# Proteins in extracellular vesicles and particles released by human HEK293T cells treated with bafilomycin A1 (1 to 254 of 2548)

Extracellular vesicles and particles were isolated by differential centrifugation from the serum-free conditioned medium of wild-type and ATG7 knockout HEK293T cells. All cells were treated with bafilomycin A1, a V-ATPase inhibitor that blocks endolysosomal acidification and autophagic degradation. ATG7 is needed for LC3 lipidation and early autophagosome formation. Both genotypes are combined here, so the list describes the vesicle and particle fraction released under endolysosomal inhibition rather than from untreated cells.

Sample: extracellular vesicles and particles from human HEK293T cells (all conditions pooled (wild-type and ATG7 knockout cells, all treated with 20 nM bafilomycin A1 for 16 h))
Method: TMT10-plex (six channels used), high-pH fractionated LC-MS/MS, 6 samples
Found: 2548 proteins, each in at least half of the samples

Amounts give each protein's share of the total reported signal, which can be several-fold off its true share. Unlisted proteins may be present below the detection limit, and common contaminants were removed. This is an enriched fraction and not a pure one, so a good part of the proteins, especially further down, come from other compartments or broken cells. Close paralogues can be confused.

ATP1A1 Sodium/potassium-transporting ATPase subunit alpha-1 [1.2%, known location: cell membrane and basolateral cell membrane]
HSPA8 Heat shock cognate 71 kDa protein [1%, known location: cytoplasm and melanosome]
TFRC Transferrin receptor protein 1 [0.83%, known location: cell membrane and melanosome]
HSPA1B/HSPA1A Heat shock 70 kDa protein 1B [0.81%, known location: cytoplasm and cytoskeleton]
PARP1 Poly [ADP-ribose] polymerase 1 [0.81%, known location: chromosome and nucleus]
IGF2R Cation-independent mannose-6-phosphate receptor [0.8%, known location: Golgi and endosome membrane]
FN1 Fibronectin [0.78%, known location: secreted and extracellular space]
GLG1 Golgi apparatus protein 1 [0.68%, known location: Golgi and cytoplasm]
APLP2 Amyloid beta precursor like protein 2 [0.66%, known location: cell membrane and nucleus]
CPD Carboxypeptidase D [0.61%, known location: cell membrane]
LRP1 Prolow-density lipoprotein receptor-related protein 1 [0.6%, known location: cell membrane and membrane]
RPS27A/UBB/UBC Ubiquitin-ribosomal protein eS31 fusion protein [0.57%, known location: cytoplasm and nucleus]
TAX1BP1 Tax1-binding protein 1 [0.54%, known location: cytoplasm and mitochondrion]
PDCD6IP Programmed cell death 6-interacting protein [0.52%, known location: cytoplasm and cytosol]
CLTC Clathrin heavy chain 1 [0.5%, known location: cytoplasmic vesicle membrane and membrane]
HSP90AB1 Heat shock protein HSP 90-beta [0.46%, known location: cytoplasm and melanosome]
H2BC14/H2BC15/H2BC9/… Histone H2B type 1-M [0.45%, known location: nucleus and chromosome]
ACTG1 Actin, cytoplasmic 2 [0.44%, known location: cytoplasm and cytoskeleton]
H4C1 Histone H4 [0.44%, known location: nucleus and chromosome]
MFGE8 Lactadherin [0.42%, known location: membrane and secreted]
DSG2 Desmoglein-2 [0.41%, known location: cell membrane and cell junction]
EEF2 Elongation factor 2 [0.39%, known location: cytoplasm and nucleus]
SLC3A2 Amino acid transporter heavy chain SLC3A2 [0.38%, known location: apical cell membrane and cell membrane]
GOLM1 Golgi membrane protein 1 [0.38%, known location: Golgi]
TMED10 Transmembrane emp24 domain-containing protein 10 [0.36%, known location: endoplasmic reticulum and Golgi]
PTPRF Receptor-type tyrosine-protein phosphatase F [0.35%, known location: membrane]
CALCOCO2 Calcium-binding and coiled-coil domain-containing protein 2 [0.34%, known location: cytoplasm and perinuclear region]
ENO1 Alpha-enolase [0.34%, known location: cytoplasm and cell membrane]
APP Amyloid-beta precursor protein [0.31%, known location: cell membrane and membrane]
RPL4 Large ribosomal subunit protein uL4 [0.31%, known location: cytoplasm]
KIDINS220 Kinase D-interacting substrate of 220 kDa [0.31%, known location: membrane and late endosome]
TM9SF2 Transmembrane 9 superfamily member 2 [0.3%, known location: endosome membrane and Golgi]
HLA-A HLA class I histocompatibility antigen, A alpha chain [0.3%, known location: cell membrane and endoplasmic reticulum]
TUBA1B/TUBA1A/TUBA1C Tubulin alpha-1B chain [0.3%, known location: cytoplasm and cytoskeleton]
SLC1A5 Neutral amino acid transporter B(0) [0.29%, known location: cell membrane and melanosome]
ATP1B3 Sodium/potassium-transporting ATPase subunit beta-3 [0.29%, known location: apical cell membrane and basolateral cell membrane]
ITGB1 Integrin beta-1 [0.29%, known location: cell membrane and cell projection]
ANXA6 Annexin A6 [0.29%, known location: cytoplasm and melanosome]
GOLIM4 Golgi integral membrane protein 4 [0.28%, known location: Golgi and endosome membrane]
RPS2 Small ribosomal subunit protein uS5 [0.28%, known location: cytoplasm and nucleus]
RPL7 Large ribosomal subunit protein uL30 [0.28%, known location: cytoplasm]
NOTCH2 Neurogenic locus notch homolog protein 2 [0.28%, known location: cell membrane and nucleus]
RAB7A Ras-related protein Rab-7a [0.28%, known location: cytoplasmic vesicle and phagosome membrane]
GAPDH Glyceraldehyde-3-phosphate dehydrogenase [0.27%, known location: cytoplasm and cytosol]
EEF1A1/EEF1A1P5 Elongation factor 1-alpha 1 [0.26%, known location: cytoplasm and nucleus]
FTH1 Ferritin heavy chain [0.26%, known location: cytoplasm and lysosome]
DNM1L Dynamin-1-like protein [0.25%, known location: cytoplasm and cytosol]
PKM Pyruvate kinase PKM [0.25%, known location: cytoplasm and nucleus]
NCOA4 Nuclear receptor coactivator 4 [0.25%, known location: cytoplasmic vesicle and autophagosome]
JUP Junction plakoglobin [0.25%, known location: cell junction and adherens junction]
TUBB Tubulin beta chain [0.25%, known location: cytoplasm and cytoskeleton]
PPIA Peptidyl-prolyl cis-trans isomerase A [0.25%, known location: cytoplasm and secreted]
SDCBP Syntenin-1 [0.24%, known location: cell junction and focal adhesion]
YWHAE 14-3-3 protein epsilon [0.24%, known location: nucleus and cytoplasm]
RPS3A Small ribosomal subunit protein eS1 [0.24%, known location: cytoplasm and nucleus]
RANBP2 E3 SUMO-protein ligase RanBP2 [0.24%, known location: nucleus and nuclear pore complex]
IRS4 Insulin receptor substrate 4 [0.24%, known location: cell membrane]
RPL5 Large ribosomal subunit protein uL18 [0.23%, known location: cytoplasm and nucleus]
RPS3 Small ribosomal subunit protein uS3 [0.23%, known location: cytoplasm and nucleus]
NEO1 Neogenin [0.23%, known location: cell membrane]
RAB14 Ras-related protein Rab-14 [0.23%, known location: recycling endosome and early endosome membrane]
FLNA Filamin-A [0.23%, known location: cytoplasm and cell cortex]
TMED4 Transmembrane emp24 domain-containing protein 4 [0.22%, known location: endoplasmic reticulum]
ATP2C1 Calcium-transporting ATPase type 2C member 1 [0.21%, known location: Golgi]
EPHA7 Ephrin type-A receptor 7 [0.21%, known location: cell membrane]
RPS4X Small ribosomal subunit protein eS4, X isoform [0.21%, known location: cytoplasm and nucleus]
FAM3C Protein FAM3C [0.21%, known location: secreted and cytoplasmic vesicle]
RPL3 Large ribosomal subunit protein uL3 [0.21%, known location: nucleus and nucleolus]
CXADR Coxsackievirus and adenovirus receptor [0.21%, known location: cell membrane and basolateral cell membrane]
SQSTM1 Sequestosome-1 [0.21%, known location: cytoplasmic vesicle and autophagosome]
FASN Fatty acid synthase [0.21%, known location: cytoplasm and melanosome]
LMAN2 Vesicular integral-membrane protein VIP36 [0.2%, known location: endoplasmic reticulum and Golgi]
LDHB L-lactate dehydrogenase B chain [0.2%, known location: cytoplasm and mitochondrion]
PRKAR1A cAMP-dependent protein kinase type I-alpha regulatory subunit [0.2%, known location: cell membrane]
PRKDC DNA-dependent protein kinase catalytic subunit [0.2%, known location: nucleus and nucleolus]
XRCC6 X-ray repair cross-complementing protein 6 [0.2%, known location: nucleus and chromosome]
JAK1 Tyrosine-protein kinase JAK1 [0.2%, known location: endomembrane system]
ATP2B1 Plasma membrane calcium-transporting ATPase 1 [0.2%, known location: cell membrane and basolateral cell membrane]
CALM1 Calmodulin [0.2%]
H1-4 Histone H1.4 [0.2%, known location: nucleus and chromosome]
PTPRS Receptor-type tyrosine-protein phosphatase S [0.2%, known location: cell membrane and cell projection]
STUB1 E3 ubiquitin-protein ligase CHIP [0.2%, known location: cytoplasm and nucleus]
HSP90AA1 Heat shock protein HSP 90-alpha [0.19%, known location: nucleus and cytoplasm]
RAB1A Ras-related protein Rab-1A [0.19%, known location: Golgi and endoplasmic reticulum]
IGSF8 Immunoglobulin superfamily member 8 [0.19%, known location: cell membrane]
SLC12A2 Solute carrier family 12 member 2 [0.19%, known location: basolateral cell membrane]
RPL18 Large ribosomal subunit protein eL18 [0.19%, known location: cytoplasm and cytosol]
ECE1 Endothelin-converting enzyme 1 [0.19%, known location: cell membrane]
FAT1 Protocadherin Fat 1 [0.19%, known location: cell membrane and nucleus]
XRCC5 X-ray repair cross-complementing protein 5 [0.18%, known location: nucleus and nucleolus]
HSP90B1 Endoplasmin [0.18%, known location: endoplasmic reticulum and sarcoplasmic reticulum lumen]
RPL6 Large ribosomal subunit protein eL6 [0.18%, known location: cytoplasm and cytosol]
RPS9 Small ribosomal subunit protein uS4 [0.18%, known location: cytoplasm and nucleus]
STIP1 Stress-induced-phosphoprotein 1 [0.18%, known location: cytoplasm and nucleus]
NCL Nucleolin [0.18%, known location: nucleus and nucleolus]
CFL1 Cofilin-1 [0.17%, known location: nucleus and cytoplasm]
MAN1A1 Mannosyl-oligosaccharide 1,2-alpha-mannosidase IA [0.17%, known location: Golgi]
ITCH E3 ubiquitin-protein ligase Itchy homolog [0.17%, known location: cell membrane and cytoplasm]
ADAM9 Disintegrin and metalloproteinase domain-containing protein 9 [0.17%, known location: cell membrane and secreted]
RAP1B/RAP1BL Ras-related protein Rap-1b [0.17%, known location: cell membrane and cytoplasm]
PTGFRN Prostaglandin F2 receptor negative regulator [0.17%, known location: endoplasmic reticulum and Golgi]
RPS8 Small ribosomal subunit protein eS8 [0.17%, known location: cytoplasm and membrane]
TOP1 DNA topoisomerase 1 [0.17%, known location: nucleus and nucleolus]
PTK7 Inactive tyrosine-protein kinase 7 [0.17%, known location: membrane and cell junction]
IFNGR1 Interferon gamma receptor 1 [0.17%, known location: cell membrane]
PRDX1 Peroxiredoxin-1 [0.16%, known location: cytoplasm and melanosome]
RPL17 Large ribosomal subunit protein uL22 [0.16%, known location: cytoplasm]
ITM2C Integral membrane protein 2C [0.16%, known location: lysosome and cell membrane]
NDFIP1 NEDD4 family-interacting protein 1 [0.16%, known location: endosome membrane and Golgi]
CCT8 T-complex protein 1 subunit theta [0.16%, known location: cytoplasm and cytoskeleton]
SLC16A1 Monocarboxylate transporter 1 [0.16%, known location: cell membrane and basolateral cell membrane]
ADAM10 Disintegrin and metalloproteinase domain-containing protein 10 [0.16%, known location: cell membrane and Golgi]
RAB11A/RAB11B Ras-related protein Rab-11A [0.16%, known location: cell membrane and endosome membrane]
EDIL3 EGF-like repeat and discoidin I-like domain-containing protein 3 [0.16%, known location: secreted]
LAMB1 Laminin subunit beta-1 [0.16%, known location: secreted and extracellular space]
HSPA5 Endoplasmic reticulum chaperone BiP [0.16%, known location: endoplasmic reticulum and melanosome]
H3C15 Histone H3.2 [0.16%, known location: nucleus and chromosome]
DDR2 Discoidin domain-containing receptor 2 [0.16%, known location: cell membrane]
SLC4A2 Anion exchange protein 2 [0.15%, known location: apical cell membrane and basolateral cell membrane]
RPL7A Large ribosomal subunit protein eL8 [0.15%, known location: cytoplasm]
GABARAPL2 Gamma-aminobutyric acid receptor-associated protein-like 2 [0.15%, known location: cytoplasmic vesicle and autophagosome]
VCP Transitional endoplasmic reticulum ATPase [0.15%, known location: cytoplasm and cytosol]
RPL13A Large ribosomal subunit protein uL13 [0.15%, known location: cytoplasm]
BPNT2 Golgi-resident adenosine 3',5'-bisphosphate 3'-phosphatase [0.15%, known location: Golgi]
CCT2 T-complex protein 1 subunit beta [0.15%, known location: cytoplasm]
OCLN Occludin [0.15%, known location: cell membrane and cell junction]
YWHAZ 14-3-3 protein zeta/delta [0.15%, known location: cytoplasm and melanosome]
BSG Basigin [0.15%, known location: melanosome and cell membrane]
PGK1 Phosphoglycerate kinase 1 [0.15%, known location: cytoplasm and cytosol]
KPNB1 Importin subunit beta-1 [0.15%, known location: cytoplasm and nucleus]
RPS11 Small ribosomal subunit protein uS17 [0.15%, known location: cytoplasm and nucleus]
ALDOA Fructose-bisphosphate aldolase A [0.15%, known location: cytoplasm and myofibril]
GORASP2 Golgi reassembly-stacking protein 2 [0.14%, known location: Golgi and endoplasmic reticulum]
STOM Stomatin [0.14%, known location: cell membrane and cytoplasm]
RPL24 Large ribosomal subunit protein eL24 [0.14%, known location: cytoplasm]
IGSF3 Immunoglobulin superfamily member 3 [0.14%, known location: membrane]
RPL10 Large ribosomal subunit protein uL16 [0.14%, known location: cytoplasm]
NBR1 Next to BRCA1 gene 1 protein [0.14%, known location: cytoplasm and cytoplasmic vesicle]
CCT4 T-complex protein 1 subunit delta [0.14%, known location: cytoplasm and melanosome]
LDHA L-lactate dehydrogenase A chain [0.14%, known location: cytoplasm]
ATP2A2 Sarcoplasmic/endoplasmic reticulum calcium ATPase 2 [0.14%, known location: endoplasmic reticulum and sarcoplasmic reticulum membrane]
GPC3 Glypican-3 [0.14%, known location: cell membrane]
HNRNPC Heterogeneous nuclear ribonucleoproteins C1/C2 [0.14%, known location: nucleus]
TM9SF4 Transmembrane 9 superfamily member 4 [0.14%, known location: membrane and Golgi]
GALNT2 Polypeptide N-acetylgalactosaminyltransferase 2 [0.14%, known location: Golgi and secreted]
PCM1 Pericentriolar material 1 protein [0.14%, known location: cytoplasm and cytoskeleton]
ANXA2/ANXA2P2 Annexin A2 [0.13%, known location: secreted and extracellular space]
CKB Creatine kinase B-type [0.13%, known location: cytoplasm and cytosol]
GNB1 Guanine nucleotide-binding protein G(I)/G(S)/G(T) subunit beta-1 [0.13%]
CSNK1G3 Casein kinase I isoform gamma-3 [0.13%, known location: cytoplasm]
EZR Ezrin [0.13%, known location: apical cell membrane and cell projection]
DNAJC7 DnaJ homolog subfamily C member 7 [0.13%, known location: cytoplasm and nucleus]
TMEM59 Transmembrane protein 59 [0.13%, known location: late endosome membrane and lysosome]
TSPAN6 Tetraspanin-6 [0.13%, known location: membrane]
RPL8 Large ribosomal subunit protein uL2 [0.13%, known location: cytoplasm]
SLC7A2 Cationic amino acid transporter 2 [0.13%, known location: cell membrane]
RB1CC1 RB1-inducible coiled-coil protein 1 [0.13%, known location: nucleus and cytoplasm]
HLA-C HLA class I histocompatibility antigen, C alpha chain [0.13%, known location: cell membrane and endoplasmic reticulum]
STAM Signal transducing adapter molecule 1 [0.13%, known location: cytoplasm and early endosome membrane]
LGALS3BP Galectin-3-binding protein [0.13%, known location: secreted and extracellular space]
DAG1 Dystroglycan 1 [0.13%, known location: secreted and extracellular space]
DYNC1H1 Cytoplasmic dynein 1 heavy chain 1 [0.13%, known location: cytoplasm and cytoskeleton]
MYH9 Myosin-9 [0.13%, known location: cytoplasm and cytoskeleton]
RPL10A Large ribosomal subunit protein uL1 [0.12%, known location: cytoplasm]
SORT1 Sortilin [0.12%, known location: Golgi and endosome membrane]
MARCKS Myristoylated alanine-rich C-kinase substrate [0.12%, known location: cell membrane and cytoplasm]
TPI1 Triosephosphate isomerase [0.12%, known location: cytoplasm]
PLXNB2 Plexin-B2 [0.12%, known location: cell membrane]
DSC2 Desmocollin-2 [0.12%, known location: cell membrane and cell junction]
PFN1 Profilin-1 [0.12%, known location: cytoplasm and cytoskeleton]
GDI2 Rab GDP dissociation inhibitor beta [0.12%, known location: cytoplasm and membrane]
EPHB4 Ephrin type-B receptor 4 [0.12%, known location: cell membrane]
PLS3 Plastin-3 [0.12%, known location: cytoplasm]
CLDND1 Claudin domain-containing protein 1 [0.12%, known location: cell junction and tight junction]
RAB5C Ras-related protein Rab-5C [0.12%, known location: cell membrane and early endosome membrane]
SNAP23 Synaptosomal-associated protein 23 [0.12%, known location: cell membrane and synapse]
LAMC1 Laminin subunit gamma-1 [0.12%, known location: secreted and extracellular space]
SLC6A15 Sodium-dependent neutral amino acid transporter B(0)AT2 [0.12%, known location: membrane]
PCDH19 Protocadherin-19 [0.12%, known location: cell membrane]
B4GAT1 Beta-1,4-glucuronyltransferase 1 [0.12%, known location: Golgi]
ITM2B Integral membrane protein 2B [0.12%, known location: Golgi and cell membrane]
RAB9A Ras-related protein Rab-9A [0.12%, known location: cell membrane and endoplasmic reticulum]
SLC2A1 Solute carrier family 2, facilitated glucose transporter member 1 [0.12%, known location: cell membrane and melanosome]
RPS6 Small ribosomal subunit protein eS6 [0.12%, known location: cytoplasm and nucleus]
ANXA5 Annexin A5 [0.12%]
ZDHHC13 Palmitoyltransferase ZDHHC13 [0.12%, known location: Golgi and cytoplasmic vesicle membrane]
TLN1 Talin-1 [0.12%, known location: cell projection and ruffle membrane]
TSG101 Tumor susceptibility gene 101 protein [0.12%, known location: cytoplasm and early endosome membrane]
PLXNA1 Plexin-A1 [0.12%, known location: cell membrane]
CCPG1 Cell cycle progression protein 1 [0.12%, known location: cytoplasmic granule membrane]
ROBO1 Roundabout homolog 1 [0.12%, known location: cell membrane and cell projection]
SLIT2 Slit homolog 2 protein [0.12%, known location: secreted]
RPL27 Large ribosomal subunit protein eL27 [0.12%, known location: cytoplasm and cytosol]
CD46 Membrane cofactor protein [0.11%, known location: cytoplasmic vesicle and secretory vesicle]
CCT7 T-complex protein 1 subunit eta [0.11%, known location: cytoplasm]
NDRG1 Protein NDRG1 [0.11%, known location: cytoplasm and cytosol]
ST13/ST13P5/ST13P4 Hsc70-interacting protein [0.11%, known location: cytoplasm]
PHGDH D-3-phosphoglycerate dehydrogenase [0.11%]
CPNE3 Copine-3 [0.11%, known location: nucleus and cytoplasm]
SDK2 Protein sidekick-2 [0.11%, known location: cell membrane and synapse]
DNAJA2 DnaJ homolog subfamily A member 2 [0.11%, known location: membrane]
WWP2 NEDD4-like E3 ubiquitin-protein ligase WWP2 [0.11%, known location: nucleus]
SCAMP3 Secretory carrier-associated membrane protein 3 [0.11%, known location: membrane]
CTNNA1 Catenin alpha-1 [0.11%, known location: cytoplasm and cytoskeleton]
CCT3 T-complex protein 1 subunit gamma [0.11%, known location: cytoplasm]
LRP6 Low-density lipoprotein receptor-related protein 6 [0.11%, known location: cell membrane and endoplasmic reticulum]
GLT8D1 Glycosyltransferase 8 domain-containing protein 1 [0.11%, known location: membrane]
GOSR1 Golgi SNAP receptor complex member 1 [0.11%, known location: Golgi]
GOLM2 Protein GOLM2 [0.11%, known location: membrane]
CDH2 Cadherin-2 [0.11%, known location: cell membrane and sarcolemma]
STXBP3 Syntaxin-binding protein 3 [0.11%, known location: cytoplasm and cytosol]
TCP1 T-complex protein 1 subunit alpha [0.11%, known location: cytoplasm and cytosol]
RAB2A Ras-related protein Rab-2A [0.11%, known location: endoplasmic reticulum and melanosome]
STX12 Syntaxin-12 [0.11%, known location: endosome membrane and Golgi]
HGS Hepatocyte growth factor-regulated tyrosine kinase substrate [0.11%, known location: cytoplasm and early endosome membrane]
IL6ST Interleukin-6 receptor subunit beta [0.11%, known location: cell membrane and secreted]
CD63 CD63 antigen [0.11%, known location: cell membrane and lysosome]
PLD3 5'-3' exonuclease PLD3 [0.11%, known location: endoplasmic reticulum and lysosome]
PTPN23 Tyrosine-protein phosphatase non-receptor type 23 [0.11%, known location: nucleus and cytoplasm]
DAAM1 Disheveled-associated activator of morphogenesis 1 [0.11%, known location: cytoplasm and cytoskeleton]
RAB21 Ras-related protein Rab-21 [0.1%, known location: endoplasmic reticulum and Golgi]
MTHFD1 C-1-tetrahydrofolate synthase, cytoplasmic [0.1%, known location: cytoplasm]
DDX5 Probable ATP-dependent RNA helicase DDX5 [0.1%, known location: nucleus and nucleolus]
APPL1 DCC-interacting protein 13-alpha [0.1%, known location: early endosome membrane and nucleus]
SCAMP1 Secretory carrier-associated membrane protein 1 [0.1%, known location: Golgi and recycling endosome membrane]
TMED2 Transmembrane emp24 domain-containing protein 2 [0.1%, known location: cytoplasmic vesicle membrane and cytoplasmic vesicle]
CALCOCO1 Calcium-binding and coiled-coil domain-containing protein 1 [0.1%, known location: cytoplasm and nucleus]
PI4K2A Phosphatidylinositol 4-kinase type 2-alpha [0.1%, known location: Golgi and membrane raft]
CANX Calnexin [0.1%, known location: endoplasmic reticulum and mitochondrion]
NME2 Nucleoside diphosphate kinase B [0.1%, known location: cytoplasm and cell projection]
RPS24 Small ribosomal subunit protein eS24 [0.1%, known location: cytoplasm and nucleus]
TMED7 Transmembrane emp24 domain-containing protein 7 [0.1%, known location: endoplasmic reticulum and Golgi]
GNAI2 Guanine nucleotide-binding protein G(i) subunit alpha-2 [0.1%, known location: cytoplasm and cytoskeleton]
RPL28 Large ribosomal subunit protein eL28 [0.1%, known location: cytoplasm]
RPL11 Large ribosomal subunit protein uL5 [0.1%, known location: nucleus and nucleolus]
P4HB Protein disulfide-isomerase [0.1%, known location: endoplasmic reticulum and melanosome]
VPS4A Vacuolar protein sorting-associated protein 4A [0.1%, known location: late endosome membrane and midbody]
RPL13 Large ribosomal subunit protein eL13 [0.1%, known location: cytoplasm]
RPS5 Small ribosomal subunit protein uS7 [0.1%, known location: cytoplasm and nucleus]
NID1 Nidogen-1 [0.1%, known location: secreted and extracellular space]
DIP2B Disco-interacting protein 2 homolog B [0.1%, known location: cell projection and dendrite]
ADAMTS1 A disintegrin and metalloproteinase with thrombospondin motifs 1 [0.099%, known location: secreted and extracellular space]
GOLGA7 Golgin subfamily A member 7 [0.099%, known location: Golgi]
CD81 CD81 antigen [0.099%, known location: cell membrane and basolateral cell membrane]
LAMA5 Laminin subunit alpha-5 [0.099%, known location: secreted and extracellular space]
EIF4A1 Eukaryotic initiation factor 4A-I [0.098%, known location: cytoplasm and perinuclear region]
ANXA11 Annexin A11 [0.098%, known location: cytoplasm and melanosome]
GINM1 Glycoprotein integral membrane protein 1 [0.098%, known location: membrane]
RPL32 Large ribosomal subunit protein eL32 [0.098%, known location: cytoplasm]
RACK1 Small ribosomal subunit protein RACK1 [0.098%, known location: cell membrane and cytoplasm]
IST1 IST1 homolog [0.097%, known location: cytoplasmic vesicle and cytoplasm]
RPS19 Small ribosomal subunit protein eS19 [0.097%, known location: cytoplasm and nucleus]
FTL Ferritin light chain [0.097%, known location: cytoplasmic vesicle and autophagosome]
CCT6A T-complex protein 1 subunit zeta [0.097%, known location: cytoplasm]

Classic vesicle and exosome markers rank highly, including ALIX (PDCD6IP), lactadherin (MFGE8), transferrin receptor, integrin beta-1 and the sodium/potassium ATPase. The autophagy cargo receptors TAX1BP1, CALCOCO2 (NDP52) and NCOA4 are also among the more abundant proteins. Histones, ribosomal proteins and chaperones suggest that non-vesicular particles or cell debris are co-isolated with the vesicles. Values are each protein's share of the total measured intensity, not absolute amounts.